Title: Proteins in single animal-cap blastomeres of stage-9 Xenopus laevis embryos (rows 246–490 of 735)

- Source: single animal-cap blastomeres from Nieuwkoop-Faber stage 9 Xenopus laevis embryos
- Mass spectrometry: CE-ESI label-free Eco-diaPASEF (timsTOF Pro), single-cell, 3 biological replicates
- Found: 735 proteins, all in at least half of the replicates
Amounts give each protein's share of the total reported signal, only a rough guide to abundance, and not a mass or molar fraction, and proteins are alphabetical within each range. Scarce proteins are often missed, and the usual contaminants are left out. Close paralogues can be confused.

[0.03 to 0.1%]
- abat.L 4-aminobutyrate aminotransferase, mitochondrial [Q6GM94]
- acaa2.L Acaa2-prov protein [Q7ZTL1]
- acad9.S Complex I assembly factor ACAD9, mitochondrial [Q6DDF2]
- acadl.L Long-chain specific acyl-CoA dehydrogenase, mitochondrial [Q6DDM7]
- acads.L Short-chain specific acyl-CoA dehydrogenase, mitochondrial [Q7T0Y5]
- acat1-a Acetyl-CoA acetyltransferase A, mitochondrial [Q6NU46]
- acly.S ATP-citrate synthase [A0A8J0TZ98]
- aco2.S Aconitate hydratase, mitochondrial [Q6DKB9]
- adsl.L Adenylosuccinate lyase [A0A1L8GNT8]
- aifm1.L Apoptosis-inducing factor 1, mitochondrial [A0A1L8F6P6]
- akr1a1 Aldo-keto reductase family 1 member A1 [Q6GMC7]
- aldh16a1.S Aldehyde dehydrogenase 16 family member A1 S homeolog [Q498I4]
- aldh6a1.L Methylmalonate-semialdehyde/malonate-semialdehyde dehydrogenase [acylating], mitochondrial [Q2VPL8]
- aldh7a1.L Alpha-aminoadipic semialdehyde dehydrogenase [Q66J16]
- aldh7a1.S Alpha-aminoadipic semialdehyde dehydrogenase [A0A1L8HR02]
- anp32e Acidic leucine-rich nuclear phosphoprotein 32 family member E [Q7ZY40]
- anxa1.2.S Annexin [A0A1L8HP68]
- anxa3.L Annexin [Q6GQ58]
- anxa5.L Annexin [Q6DDD9]
- anxa5.S Annexin [Q6GR36]
- anxa7.L Annexin [Q6DCF9]
- arf1 ADP-ribosylation factor 1 [P51643]
- arhgdig.S MGC81977 protein [Q68F32]
- atad3-a/atad3-b ATPase family AAA domain-containing protein 3-A [Q58E76]
- atp5f1b.S ATP synthase subunit beta [Q7ZWR6]
- atp5mk.L ATP synthase membrane subunit K, mitochondrial [A0A1L8FEI7]
- atp5pd.S ATP synthase subunit d, mitochondrial [Q6NTS1]
- bola2.L BolA family member 2 L homeolog [Q6GN90]
- btf3l4 Transcription factor BTF3 homolog 4 [Q4KLF5]
- calm1/calm2-a/calm2-b Calmodulin-1 [P0DP33]
- calr.L Calreticulin [Q7ZWU8]
- cap1.L Adenylyl cyclase-associated protein 1 [Q6DE60]
- cap1.S Adenylyl cyclase-associated protein [Q8UVR6]
- cbr1.3.L carbonyl reductase (NADPH) [A0A1L8HCP8]
- cbr1.L carbonyl reductase (NADPH) [A0A1L8HCF0]
- cct2.L T-complex protein 1 subunit beta [A0A1L8GYM0]
- cct4.L T-complex protein 1 subunit delta [Q6GN66]
- cct4.S T-complex protein 1 subunit delta [Q5XGW4]
- cct5.S T-complex protein 1 subunit epsilon [Q7ZTM0]
- clns1a.L Methylosome subunit pICln [Q6NRW7]
- cnpy2.L Uncharacterized protein LOC734679 isoform X1 [A0A8J1M5U4]
- cops4.L COP9 signalosome complex subunit 4 [A2RRW9]
- cox5b.2.L Cytochrome c oxidase subunit 5B, mitochondrial [Q6INN4]
- cpvl.L Probable serine carboxypeptidase CPVL [A8WH57]
- cs.S Citrate synthase [A0A1L8H9L7]
- cse1l.S Exportin-2 [A0A1L8ELC5]
- dbi.L Acyl-CoA-binding domain-containing protein 5 [A1A638]
- dbi.S Acyl-CoA-binding domain-containing protein 5 [Q6GND4]
- ddost.L Dolichyl-diphosphooligosaccharide--protein glycosyltransferase 48 kDa subunit [A0A1L8FPF9]
- decr1.L 2,4-dienoyl-CoA reductase [(3E)-enoyl-CoA-producing], mitochondrial [A0A1L8FZF7]
- dhrs11.S Dehydrogenase/reductase SDR family member 11 [A0A1L8H723]
- dpp3.S Dipeptidyl peptidase 3 [Q6PA12]
- echs1.L Enoyl-CoA hydratase, mitochondrial [A0A1L8FKI1]
- eef1d Elongation factor 1-delta [P29693]
- eef1g-a Elongation factor 1-gamma-A [P26642]
- eif1b.S Eukaryotic translation initiation factor 1B L homeolog [Q8QHI4]
- eif3a Eukaryotic translation initiation factor 3 subunit A [A2VD00]
- eif3l Eukaryotic translation initiation factor 3 subunit L [Q8AVJ0]
- eif3m Eukaryotic translation initiation factor 3 subunit M [Q7ZYU8]
- eif4a1.S RNA helicase [Q6AZL6]
- eml1.S Echinoderm microtubule associated protein like 1 S homeolog isoform X1 [A0A8J0TMQ6]
- eno1.L phosphopyruvate hydratase [A0A1L8FLY7]
- ero1a ERO1-like protein alpha [Q6DD71]
- esd.S S-formylglutathione hydrolase [A0A1L8H9J8]
- etfb.L Electron transfer flavoprotein subunit beta [A0A1L8FP17]
- fech Ferrochelatase, mitochondrial [O57478]
- fkbp2.L peptidylprolyl isomerase [Q7ZYC8]
- fscn1.L Fascin [Q4QR37]
- ftmt.S Ferritin [Q7ZXM8]
- fuca1.L Alpha-L-fucosidase [A9UMN2]
- gart.L Trifunctional purine biosynthetic protein adenosine-3 [A0A1L8HCS3]
- gatd3alc.1.L Glutamine amidotransferase-like class 1 domain-containing protein 3A, mitochondrial [A0A1L8F736]
- gdi2.L Rab GDP dissociation inhibitor [A0A1L8GZG8]
- gdi2.S Rab GDP dissociation inhibitor [A0A1L8GTQ4]
- glod5 Glyoxalase domain-containing protein 5 [Q4KLB0]
- glud1.S Glutamate dehydrogenase [Q6AZJ0]
- gsn.L Gelsolin [A0A8J1LI29]
- gsn.S Gelsolin [A0A8J0TN99]
- habp4.L Intracellular hyaluronan-binding protein 4.L [Q6PB22]
- habp4.S Intracellular hyaluronan-binding protein 4.S [Q6NRY1]
- hadha.S Trifunctional enzyme subunit alpha, mitochondrial [Q6GPS9]
- hars2.L histidine--tRNA ligase [A0A1L8GX00]
- hexb.L Beta-hexosaminidase [A0A1L8I1Z7]
- hibadh.L 3-hydroxyisobutyrate dehydrogenase [Q5XGV0]
- hibch 3-hydroxyisobutyryl-CoA hydrolase, mitochondrial [A2VDC2]
- hmgb2.L High mobility group protein B2 [Q91764]
- hnrnpa1 Heterogeneous nuclear ribonucleoproteins A1 homolog [P17130]
- hsd17b10.L 3-hydroxyacyl-CoA dehydrogenase type-2 [Q6DCM8]
- hsd17b4.L Peroxisomal multifunctional enzyme type 2 [Q6GMC3]
- hsdl2 Hydroxysteroid dehydrogenase-like protein 2 [Q6PAY8]
- hsp90ab1 Heat shock cognate protein HSP 90-beta [Q6AZV1]
- hspa4.L Heat shock 70 kDa protein 4 [A0A1L8GXI4]
- hspa9.L Stress-70 protein, mitochondrial [Q7ZX77]
- idh2.L Isocitrate dehydrogenase [NADP] [A0A1L8H0U2]
- igf2bp3-a Insulin-like growth factor 2 mRNA-binding protein 3-A [O73932]
- immt.L MICOS complex subunit MIC60 [A0A1L8HT59]
- ivd.S Isovaleryl-CoA dehydrogenase, mitochondrial [A0A8J1LP71]
- kars1.S Lysine--tRNA ligase [A0A1L8GF86]
- kif1b.S 6-phosphogluconate dehydrogenase, decarboxylating [A0A8J1LCC6]
- kpna1 Importin subunit alpha-5 [P52170]
- krt8.L Keratin, type II cytoskeletal 8 [A0A1L8HIP9]
- lgals3.L Galectin [Q7ZSY1]
- LOC100036778 T-complex protein 1 subunit epsilon [A0AUT4]
- LOC100049121 LOC100049121 protein [A3KNF4]
- LOC100158432 Alanine--tRNA ligase [B1WBD3]
- LOC108700788 Importin subunit beta-like isoform X1 [A0A8J1LV55]
- LOC108705582 Fumarate hydratase, mitochondrial [A0A8J1KT42]
- LOC108711268 TRPM8 channel-associated factor homolog [A0A1L8GZZ1]
- LOC108715604 Sterol carrier protein 2-like [A0A8J1KJD2]
- LOC108716665 Superoxide dismutase [A0A1L8G820]
- LOC108717780 Transcription factor BTF3 [A0A8J0VBW2]
- LOC121400464 Pyruvate dehydrogenase E1 component subunit alpha [A0A8J1MCT1]
- LOC733283 Talin-1 isoform X1 [A0A8J1LD42]
- mcm2 DNA replication licensing factor mcm2 [P55861]
- mcm7-b DNA replication licensing factor mcm7-B [Q7ZXB1]
- me2.S Malic enzyme [A0A1L8HRZ7]
- MGC69128 Glutamine--tRNA ligase [Q6PF26]
- mgst3.L Glutathione S-transferase 3, mitochondrial [Q5PQ49]
- mt-nd5 NADH-ubiquinone oxidoreductase chain 5 [P03922]
- mtch2.L MGC64562 protein [Q9I905]
- myh9.L Myosin-9 [O93522]
- myh9.S Myosin-9 [A0A1L8GGP5]
- nans.L N-acetylneuraminate-9-phosphate synthase [Q66KH0]
- nap1l1-b Nucleosome assembly protein 1-like 1-B [Q7ZY81]
- ncl Nucleolin [P20397]
- ncl.S Nucleolin [Q06459]
- ndufa13.L NADH dehydrogenase [ubiquinone] 1 alpha subcomplex subunit 13 [Q66KN4]
- ndufa7.L NADH dehydrogenase [ubiquinone] 1 alpha subcomplex subunit 7 [A0A1L8HWL5]
- ndufa9.L NADH dehydrogenase [ubiquinone] 1 alpha subcomplex subunit 9, mitochondrial [Q7SZ14]
- ndufb4.L NADH dehydrogenase [ubiquinone] 1 beta subcomplex subunit 4 [Q3KQ78]
- ndufb6.S NADH dehydrogenase [ubiquinone] 1 beta subcomplex subunit 6 [A0A1L8HNU3]
- ndufb8.S NADH dehydrogenase [ubiquinone] 1 beta subcomplex subunit 8, mitochondrial [A0A1L8FF73]
- ndufc2.S NADH dehydrogenase [ubiquinone] 1 subunit C2 [A3KMU9]
- ndufs1.L NADH-ubiquinone oxidoreductase 75 kDa subunit, mitochondrial [A0A8J0TIW2]
- ndufs2.L NADH dehydrogenase [ubiquinone] iron-sulfur protein 2, mitochondrial [A0A1L8FD04]
- ndufs3.S NADH dehydrogenase [ubiquinone] iron-sulfur protein 3, mitochondrial [Q5M7D5]
- ndufv1.L NADH dehydrogenase [ubiquinone] flavoprotein 1, mitochondrial [Q8AVD7]
- ndufv2.L NADH dehydrogenase [ubiquinone] flavoprotein 2, mitochondrial [A0A1L8FYH9]
- nfs1.L Cysteine desulfurase [A0A1L8EUA0]
- nme4.S Nucleoside diphosphate kinase [A0A8J0TY28]
- nmt1.L Glycylpeptide N-tetradecanoyltransferase [Q7ZYT2]
- nnt.L NAD(P) transhydrogenase, mitochondrial [Q66J07]
- npepps.L Aminopeptidase [A0A1L8ERY9]
- nudc.S Nuclear migration protein nudC [Q640C9]
- padi2.S protein-arginine deiminase [Q7ZWR3]
- pcca.L Propionyl-CoA carboxylase alpha chain, mitochondrial [A0A1L8HH71]
- pdhb.L Pyruvate dehydrogenase E1 component subunit beta [A0A8J1MTF5]
- pdia5.L Protein disulfide-isomerase A5 [Q6DF81]
- pdia6.L Protein disulfide-isomerase A6 [Q6DEA4]
- phb1.L Prohibitin [Q7ZYF7]
- plin2.S Perilipin [A0A8J1LRV4]
- pon2.L Paraoxonase [Q7ZTN3]
- prdx3.S Thioredoxin-dependent peroxide reductase, mitochondrial [Q6GM49]
- prdx5.L Peroxiredoxin-5 [Q6GPY3]
- prkra-a/prkra-b Interferon-inducible double-stranded RNA-dependent protein kinase activator A homolog A [Q7ZYA5]
- prmt1-b/prmt1-a Protein arginine N-methyltransferase 1-B [Q6VRB0]
- prmt5.L Protein arginine N-methyltransferase 5 [Q2VPH9]
- psma1.L Proteasome subunit alpha type [Q58E21]
- psma6.S Proteasome subunit alpha type [Q5XGL4]
- psmc1.S 26S proteasome regulatory subunit 4 [A0A1L8F0C8]
- psmc2 26S proteasome regulatory subunit 7 [P46472]
- psmc3-a 26S proteasome regulatory subunit 6A-A [O42587]
- psmc5.S 26S proteasome regulatory subunit 8 [Q6AZU7]
- psmc6.L 26S proteasome regulatory subunit 10B [A0A1L8F9T2]
- psmd1.S 26S proteasome non-ATPase regulatory subunit 1 [Q498L1]
- psmd11.S 26S proteasome non-ATPase regulatory subunit 11 [A0A1L8EL57]
- psmd13.S 26S proteasome non-ATPase regulatory subunit 13 [Q66IX2]
- psmd2.L 26S proteasome non-ATPase regulatory subunit 2 [Q6NTP6]
- psmd3.L 26S proteasome non-ATPase regulatory subunit 3 [A0A1L8ERX0]
- psmd4.L 26S proteasome non-ATPase regulatory subunit 4 [A0A1L8FDD6]
- psmd6.S 26S proteasome non-ATPase regulatory subunit 6 [Q5XGT1]
- psmd8.S 26S proteasome non-ATPase regulatory subunit 8 [A0A8J0TRB8]
- ptgr1.L Prostaglandin reductase 1 [Q6DCS9]
- rab5c.L small monomeric GTPase [A0A1L8ERL9]
- rab7a.S RAB7A, member RAS oncogene family S homeolog [Q6DCV5]
- ranbp1.S Ran-specific GTPase-activating protein [O42193]
- rheb.L GTP-binding protein Rheb [Q7ZYE5]
- rpl24.S Large ribosomal subunit protein eL24 [A0A1L8H8B8]
- rpl26l1.S 60S ribosomal protein L26 [A0A1L8GV48]
- rpl27.L 60S ribosomal protein L27 [A0A1L8ETY8]
- rpl35a.S Large ribosomal subunit protein eL33 [Q7SZB0]
- rpl36 Large ribosomal subunit protein eL36 [Q66KU4]
- rpl5-a Large ribosomal subunit protein uL18A [P15125]
- rpl5.L 60S ribosomal protein L5-B [Q8AVI7]
- rpl6.S 60S ribosomal protein L6 [A0A8J0TXA4]
- rpl7a.S 60S ribosomal protein L7a [Q6GQB2]
- rplp2.L Large ribosomal subunit protein P2 [Q0IHG1]
- rpn1.L Dolichyl-diphosphooligosaccharide--protein glycosyltransferase subunit 1 [Q7ZXV2]
- rpn2.L Dolichyl-diphosphooligosaccharide--protein glycosyltransferase subunit 2 [A0A8J0U5P7]
- rps10.S Ribosomal protein S10 S homeolog [Q7SZU3]
- rps11.L Small ribosomal subunit protein uS17 [Q7SZ77]
- rps15 Small ribosomal subunit protein uS19 [P20342]
- rps17.L Small ribosomal subunit protein eS17 [Q6GNF4]
- rps19.L Small ribosomal subunit protein eS19 [A0A1L8FNR9]
- rps20 Small ribosomal subunit protein uS10 [P23403]
- rps21 Small ribosomal subunit protein eS21 [Q6AZJ9]
- rps3a-a Small ribosomal subunit protein eS1A [Q801S3]
- rps5.L Small ribosomal subunit protein uS7 [A0A1L8F8E2]
- rps9 [A0A1L8FNQ9]
- rrm2.L Ribonucleoside-diphosphate reductase subunit M2 [Q6IP47]
- sdhb Succinate dehydrogenase [ubiquinone] iron-sulfur subunit, mitochondrial [Q3B8J8]
- sdhc.S Succinate dehydrogenase cytochrome b560 subunit, mitochondrial [A0A1L8F4T3]
- serpinb6.L Leukocyte elastase inhibitor [A0A8J0VE86]
- set.S SET nuclear proto-oncogene S homeolog [Q9PVV6]
- sfxn1.L Sidoreflexin [Q0IHC3]
- slc25a11.L Mitochondrial 2-oxoglutarate/malate carrier protein [Q0IH35]
- slc25a13.L MGC69168 protein [Q6PCF1]
- slc25a3.S Solute carrier family 25 member 3 [A0A1L8GUR0]
- snd1.L Staphylococcal nuclease domain-containing protein [A0A8J0ULR2]
- snrpe.S Small nuclear ribonucleoprotein E [Q6GQ93]
- spryd4.S LOC100049778 protein [A5D8Q9]
- sri.L LOC100037199 protein [A2VDA2]
- ssb.L Lupus La protein homolog B [Q32N81]
- st13.L MGC79131 protein [Q6AZU4]
- st13.S MGC78939 protein [Q6DEC8]
- stip1 Stress-induced-phosphoprotein 1 [Q7ZWU1]
- stmn1-a Stathmin-1-A [Q09006]
- stoml2.L Stomatin-like protein 2, mitochondrial [A0A8J0UQ91]
- suclg1.S Succinate--CoA ligase [ADP/GDP-forming] subunit alpha, mitochondrial [A0A1L8HKM0]
- suclg2.L Succinate--CoA ligase [GDP-forming] subunit beta, mitochondrial [Q2VPG9]
- tagln2.S Transgelin [Q7ZWS8]
- taldo1.L Transaldolase [Q5XHE0]
- tpm3.S Uncharacterized protein LOC398952 isoform X2 [A0A8J1LKM4]
- tuba5.L Tubulin alpha chain [A0A1L8HEI6]
- tubb2/tubb4/tubb Tubulin beta-2 chain [P13602]
- tubb4a.S Tubulin beta chain [Q7ZWP4]
- txndc9.L Thioredoxin domain-containing protein 9 [A0A1L8HGV4]
- uba1.S E1 ubiquitin-activating enzyme [A0A8J1LKH3]
- uchl1.L Ubiquitin carboxyl-terminal hydrolase [A0A1L8HTQ5]
- ugp2.L UTP--glucose-1-phosphate uridylyltransferase [A0A1L8G7J1]
- uqcrc2.L Cytochrome b-c1 complex subunit 2, mitochondrial [Q6DE33]
- urod.L Uroporphyrinogen decarboxylase [Q6GN75]
- usp14.L Ubiquitin carboxyl-terminal hydrolase [A0A1L8FYP5]
- vat1.S LOC100036826 protein [B1H1N8]
- vdac3.L Non-selective voltage-gated ion channel VDAC3 [A0A8J0UNE0]
- wdr1-a WD repeat-containing protein 1-A [Q9W7F2]
- wdr77 Methylosome protein WDR77 [Q6NUD0]
- XB22164552.S Cystatin-B [A0A1L8H5M0]
- XB22169562.L Uncharacterized protein XB22169562.L [A0A1L8HXC3]
- ywhab-a 14-3-3 protein beta/alpha-A [Q5XHK2]
- ywhae.S 14-3-3 protein epsilon [O57468]
- ywhaq.L 14-3-3 protein theta [A0A1L8GBH6]
- ywhaq.S Tyrosine 3-monooxygenase/tryptophan 5-monooxygenase activation protein theta S homeolog [Q7ZXH6]
- ywhaz 14-3-3 protein zeta [Q91896]
- ywhaz.S 14-3-3 protein zeta a [Q8AVW5]